Mucin-domain glycoproteins captured by inactive StcE from human SK-BR-3 breast cancer cell lysate (rows 1–291 of 582)

Lysate from SK-BR-3 breast cancer cells was incubated with beads carrying StcE E447D. This is an inactive mutant of a bacterial mucinase that still binds mucin domains, the densely O-glycosylated regions of many membrane and secreted proteins. Proteins eluted from the beads were compared with the unenriched lysate to see which are selectively captured.

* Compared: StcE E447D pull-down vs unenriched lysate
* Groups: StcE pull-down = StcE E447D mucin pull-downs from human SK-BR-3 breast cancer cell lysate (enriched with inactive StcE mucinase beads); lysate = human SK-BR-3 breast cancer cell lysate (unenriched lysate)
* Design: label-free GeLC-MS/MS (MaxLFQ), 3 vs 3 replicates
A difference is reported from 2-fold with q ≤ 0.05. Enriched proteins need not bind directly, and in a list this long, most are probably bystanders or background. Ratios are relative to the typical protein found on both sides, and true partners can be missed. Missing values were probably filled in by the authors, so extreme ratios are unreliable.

Of 3133 proteins compared, 582 were enriched.

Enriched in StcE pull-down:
* PTPRA [P18433]: 42000×
* LRP8 [Q14114]: 19000×
* PRRT3 [Q5FWE3]: 19000×
* AGRN [O00468]: 19000×
* GOLM2 [Q6P4E1]: 9500×
* MFSD6 [Q6ZSS7]: 7300×
* ADGRG1 [Q9Y653]: 6600×
* PLXNB1 [O43157]: 4800×
* SEZ6L2 [Q6UXD5]: 4600×
* LDLR [P01130]: 4300×
* MANSC1 [Q9H8J5]: 4200×
* MTUS1 [Q9ULD2]: 3900×
* PLXDC2 [Q6UX71]: 3800×
* HSPG2 [P98160]: 3700×
* APP [P05067]: 3600×
* YIPF2 [Q9BWQ6]: 3200×
* MXRA5 [Q9NR99]: 3200×
* CSPG4 [Q6UVK1]: 3200×
* MUC1 [P15941]: 3100×
* MTSS2 [Q765P7]: 3100×
* CNTFR [P26992]: 3100×
* PODXL2 [Q9NZ53]: 3100×
* VASN [Q6EMK4]: 2900×
* CADM1 [Q9BY67]: 2600×
* SLC39A10 [Q9ULF5]: 2300×
* LAMC1 [P11047]: 2100×
* GNPTAB [Q3T906]: 2000×
* TMEM123 [Q8N131]: 1900×
* LAMA5 [O15230]: 1700×
* CD55 [P08174]: 1600×
* PODXL [O00592]: 1400×
* ADGRL1 [O94910]: 1400×
* FBLN2 [P98095]: 1400×
* KITLG [P21583]: 1300×
* GNPTG [Q9UJJ9]: 1300×
* LRRC8D [Q7L1W4]: 1200×
* DAG1 [Q14118]: 1200×
* KIAA0319 [Q5VV43]: 1100×
* NEO1 [Q92859]: 1100×
* LRRC8A [Q8IWT6]: 950×
* SORL1 [Q92673]: 950×
* FN1 [P02751]: 940×
* LYPD3 [O95274]: 900×
* EFCAB14 [O75071]: 840×
* EFEMP1 [Q12805]: 840×
* LRRC26 [Q2I0M4]: 840×
* NPDC1 [Q9NQX5]: 820×
* STAT2 [P52630]: 780×
* MCAM [P43121]: 720×
* SQSTM1 [Q13501]: 660×
* KIAA0319L [Q8IZA0]: 660×
* MYO5A [Q9Y4I1]: 590×
* FAM111A [Q96PZ2]: 560×
* SLC5A6 [Q9Y289]: 540×
* PTPRJ [Q12913]: 530×
* ANKHD1 [Q8IWZ3]: 530×
* FREM2 [Q5SZK8]: 500×
* CD44 [P16070]: 480×
* TRIL [Q7L0X0]: 480×
* SDC4 [P31431]: 440×
* SLC9A1 [P19634]: 430×
* B4GALNT4 [Q76KP1]: 420×
* GOLIM4 [O00461]: 380×
* FAM114A2 [Q9NRY5]: 380×
* ELFN2 [Q5R3F8]: 370×
* PRG4 [Q92954]: 360×
* CNBP [P62633]: 340×
* ST6GAL1 [P15907]: 330×
* KMT5C [Q86Y97]: 330×
* CD180 [Q99467]: 330×
* CPD [O75976]: 310×
* ADGRG6 [Q86SQ4]: 300×
* MYH10 [P35580]: 300×
* NELFE [P18615]: 300×
* SDC1 [P18827]: 290×
* LTBP1 [Q14766]: 240×
* TPBG [Q13641]: 230×
* CD46 [P15529]: 220×
* CSNK2B [P67870]: 210×
* TPM1 [P09493]: 210×
* TGFBR1 [P36897]: 200×
* H1-0 [P07305]: 180×
* MAN1B1 [Q9UKM7]: 180×
* CD320 [Q9NPF0]: 160×
* H1-2 [P16403]: 160×
* SLC39A6 [Q13433]: 150×
* SCIN [Q9Y6U3]: 150×
* NXF1 [Q9UBU9]: 150×
* CRB3 [Q9BUF7]: 140×
* XYLT1 [Q86Y38]: 140×
* THEM4 [Q5T1C6]: 140×
* PYCR3 [Q53H96]: 130×
* ADGRL2 [O95490]: 130×
* LRRC8E [Q6NSJ5]: 130×
* C2orf72 [A6NCS6]: 120×
* MYO5C [Q9NQX4]: 120×
* ACTB [P60709]: 120×
* TUBA4A [P68366]: 120×
* H1-5 [P16401]: 110×
* C1QTNF3 [Q9BXJ4]: 110×
* ARPC4 [P59998]: 100×
* TUBB6 [Q9BUF5]: 100×
* MYH9 [P35579]: 100×
* NID1 [P14543]: 97×
* ACY1 [Q03154]: 95×
* NDUFB5 [O43674]: 90×
* CCN1 [O00622]: 89×
* PIGK [Q92643]: 88×
* H1-4 [P10412]: 88×
* MYO1D [O94832]: 85×
* NIPSNAP2 [O75323]: 79×
* LAMB2 [P55268]: 78×
* UBAC2 [Q8NBM4]: 75×
* TMEM41B [Q5BJD5]: 74×
* CHMP1A [Q9HD42]: 67×
* RAB20 [Q9NX57]: 65×
* ARPC3 [O15145]: 60×
* LAMP2 [P13473]: 59×
* CD59 [P13987]: 58×
* CSNK2A1/CSNK2A3 [P68400]: 57×
* MYH14 [Q7Z406]: 56×
* LAMB1 [P07942]: 56×
* TMOD3 [Q9NYL9]: 52×
* TPM3 [P06753]: 52×
* NRXN3 [Q9Y4C0]: 48×
* MYL6B [P14649]: 48×
* PPP1R3D [O95685]: 47×
* PIP4P1 [Q86T03]: 47×
* ABCF2 [Q9UG63]: 41×
* FHL2 [Q14192]: 40×
* KCT2 [Q8NC54]: 38×
* STOM [P27105]: 37×
* H1-10 [Q92522]: 37×
* WASHC4 [Q2M389]: 37×
* RPL14 [P50914]: 35×
* GSN [P06396]: 35×
* ATAD3B [Q5T9A4]: 34×
* ORMDL3 [Q8N138]: 34×
* CDC20 [Q12834]: 33×
* RRAS2 [P62070]: 33×
* TPM4 [P67936]: 32×
* EXOC5 [O00471]: 32×
* RHOG [P84095]: 32×
* RPL10/RPL10L [P27635]: 30×
* RPL28 [P46779]: 30×
* KLHL7 [Q8IXQ5]: 30×
* MRTO4 [Q9UKD2]: 30×
* EFHD1 [Q9BUP0]: 29×
* ACTR3 [P61158]: 29×
* TK1 [P04183]: 29×
* RPL18 [Q07020]: 29×
* PPCS [Q9HAB8]: 29×
* TMEM132A [Q24JP5]: 29×
* TRNT1 [Q96Q11]: 28×
* RAB5A [P20339]: 28×
* CAPN1 [P07384]: 28×
* ORMDL1/ORMDL2 [Q9P0S3]: 28×
* ACTG1 [P63261]: 27×
* FAT1 [Q14517]: 27×
* ARPC5 [O15511]: 27×
* NHP2 [Q9NX24]: 27×
* ACTR2 [P61160]: 27×
* LSR [Q86X29]: 27×
* ATAD3A [Q9NVI7]: 27×
* SHPK [Q9UHJ6]: 27×
* RPL26 [P61254]: 26×
* CAPZB [P47756]: 26×
* CYFIP2 [Q96F07]: 25×
* RPL27A [P46776]: 25×
* CHMP2A [O43633]: 25×
* EI24 [O14681]: 25×
* RPL11 [P62913]: 25×
* COL12A1 [Q99715]: 24×
* L2HGDH [Q9H9P8]: 24×
* CAPZA2 [P47755]: 24×
* SDF4 [Q9BRK5]: 24×
* RTN3 [O95197]: 23×
* MYO6 [Q9UM54]: 23×
* IMP4 [Q96G21]: 23×
* CBX5 [P45973]: 22×
* RPL8 [P62917]: 22×
* GRB2 [P62993]: 22×
* MRPS2 [Q9Y399]: 22×
* EFHD2 [Q96C19]: 22×
* NUP188 [Q5SRE5]: 21×
* SNTB1 [Q13884]: 20×
* ELP5 [Q8TE02]: 20×
* PDXP [Q96GD0]: 20×
* RAB12 [Q6IQ22]: 20×
* THEM6 [Q8WUY1]: 20×
* RPL17 [P18621]: 20×
* RPL34 [P49207]: 19×
* MYO5B [Q9ULV0]: 19×
* FLOT1 [O75955]: 19×
* NELFA [Q9H3P2]: 19×
* H3C1/H3-4/H3-5 [P68431]: 19×
* DSTN [P60981]: 18×
* RAB13 [P51153]: 18×
* SRPRB [Q9Y5M8]: 18×
* VGLL1 [Q99990]: 18×
* NCLN [Q969V3]: 18×
* PHKB [Q93100]: 18×
* H1-3 [P16402]: 17×
* ERAL1 [O75616]: 17×
* RPS23 [P62266]: 17×
* TUBG2/TUBG1 [Q9NRH3]: 17×
* MDN1 [Q9NU22]: 17×
* HDAC6 [Q9UBN7]: 17×
* CAPZA1 [P52907]: 17×
* RPL19 [P84098]: 17×
* NOB1 [Q9ULX3]: 17×
* RPS6 [P62753]: 16×
* FAAH [O00519]: 16×
* EEF1E1 [O43324]: 16×
* TSFM [P43897]: 16×
* PTPRF [P10586]: 16×
* RPS24 [P62847]: 16×
* NDUFA12 [Q9UI09]: 16×
* PHB1 [P35232]: 16×
* MYO1C [O00159]: 16×
* RPL31 [P62899]: 16×
* POP7 [O75817]: 15×
* CDK5 [Q00535]: 15×
* FNTA [P49354]: 15×
* RACK1 [P63244]: 15×
* RPS14 [P62263]: 15×
* EPPK1 [P58107]: 15×
* DHRS7B [Q6IAN0]: 15×
* RPL36AL/RPL36A [Q969Q0]: 15×
* PRRC2C [Q9Y520]: 15×
* TIMM23/TIMM23B [O14925]: 15×
* TUBB4B [P68371]: 14×
* RSL1D1 [O76021]: 14×
* RAB5B [P61020]: 14×
* SFXN1 [Q9H9B4]: 14×
* PDCD11 [Q14690]: 14×
* RPL13A [P40429]: 14×
* ITPR3 [Q14573]: 14×
* RHOC [P08134]: 14×
* RPL22 [P35268]: 13×
* LONP2 [Q86WA8]: 13×
* MRPL24 [Q96A35]: 13×
* CLN3 [Q13286]: 13×
* TP53RK [Q96S44]: 13×
* ARCN1 [P48444]: 13×
* NAT10 [Q9H0A0]: 13×
* RPL13 [P26373]: 13×
* GRB7 [Q14451]: 13×
* PRKCD [Q05655]: 13×
* SLC25A10 [Q9UBX3]: 13×
* THADA [Q6YHU6]: 13×
* KRT18 [P05783]: 13×
* ATP5F1A [P25705]: 13×
* EEF1AKMT2 [Q5JPI9]: 13×
* SLC25A22 [Q9H936]: 13×
* RPS9 [P46781]: 13×
* NABP2 [Q9BQ15]: 13×
* DMD [P11532]: 13×
* PFKL [P17858]: 13×
* NONO [Q15233]: 13×
* SLC39A11 [Q8N1S5]: 12×
* CDK1 [P06493]: 12×
* CNNM3 [Q8NE01]: 12×
* RPL24 [P83731]: 12×
* RAB21 [Q9UL25]: 12×
* RPS8 [P62241]: 12×
* SSR3 [Q9UNL2]: 12×
* DPM1 [O60762]: 12×
* TUBA1B [P68363]: 12×
* GPN1 [Q9HCN4]: 12×
* RPL23 [P62829]: 12×
* GALK1 [P51570]: 12×
* DHRS2 [Q13268]: 12×
* PCMT1 [P22061]: 12×
* GNL1 [P36915]: 12×
* RPL21 [P46778]: 12×
* NUP85 [Q9BW27]: 12×
* RALY [Q9UKM9]: 12×
* MYL6 [P60660]: 12×
* IPO13 [O94829]: 12×
* NOP53 [Q9NZM5]: 11×
* RAB27B [O00194]: 11×
* COPA [P53621]: 11×
* PEX14 [O75381]: 11×
* RPL7 [P18124]: 11×
* POLR1C [O15160]: 11×
* TRAF4 [Q9BUZ4]: 11×
* PRKDC [P78527]: 11×
* MSH6 [P52701]: 11×
* RPL32 [P62910]: 11×
* POLR2G [P62487]: 11×

The enriched proteins are largely membrane and extracellular glycoproteins, including PTPRA, agrin, perlecan, CSPG4, podocalyxin-like protein 2 and MUC1, several of which carry O-glycan-rich stalk regions. Proteins seen only after enrichment receive very large fold values, which reflect detection against non-detection.